== pav Kinesin-like protein in Drosophila melanogaster ==

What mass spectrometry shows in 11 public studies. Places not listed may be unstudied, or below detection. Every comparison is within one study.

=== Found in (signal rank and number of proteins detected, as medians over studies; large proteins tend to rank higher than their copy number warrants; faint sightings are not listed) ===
prepupa  no. 2500 of 6900 (1 study)
S2R+ cells  no. 2100 of 4200 (1 study)
testis  no. 3400 of 5700 (1 study)

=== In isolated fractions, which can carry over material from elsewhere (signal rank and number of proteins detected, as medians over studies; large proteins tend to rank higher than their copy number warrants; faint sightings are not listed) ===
L2-4 cells, final pellet  no. 440 of 3300 (1 study)
embryo, nucleus  no. 760 of 3600 (1 study)
L2-4 cells, chromatin  no. 870 of 3400 (1 study)
Kc167 cells, nucleus  no. 920 of 3600 (1 study)
S2 cells, lipid droplets  no. 1200 of 4100 (1 study)

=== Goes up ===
Virilizer knockdown vs lacZ control knockdown [Drosophila S2R+ cells]: 1.8x (n=4)

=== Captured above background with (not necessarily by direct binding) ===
formaldehyde crosslinked vs non-crosslinked [oligo-dT polyA+ RNA pull-downs from Drosophila S2 cells]: 6.3x (n=3)
anti-dCoREST pull-down vs IgG control [anti-dCoREST pull-downs from nuclear extracts of Drosophila melanogaster S2 cells]: 3x (n=4)
hangover-FLAG anti-FLAG IP vs untagged control anti-FLAG IP [nuclear extracts of Drosophila S2 cells]: 3.7x (n=3)
hangover-GFP anti-GFP IP vs untagged control anti-GFP IP [nuclear extracts of Drosophila S2 cells]: 18x (n=3)
SmD3::HA pull-down vs no-tag control [anti-HA pull-downs from wing imaginal discs of third-instar Drosophila melanogaster larvae]: 13x (n=4)